Replication protein A subunit (CTHT_0051760) in Chaetomium thermophilum [G0SDH1]

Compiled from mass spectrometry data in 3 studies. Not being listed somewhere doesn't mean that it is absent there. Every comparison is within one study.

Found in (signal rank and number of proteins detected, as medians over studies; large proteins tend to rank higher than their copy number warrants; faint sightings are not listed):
mycelium	no. 280 of 3700 (1 study)
cultured cells	no. 1300 of 5000 (1 study)

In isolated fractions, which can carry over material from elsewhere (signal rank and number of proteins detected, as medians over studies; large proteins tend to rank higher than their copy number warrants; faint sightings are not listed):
cultured cells, high-molecular-weight SEC fractions	no. 630 of 3000 (1 study)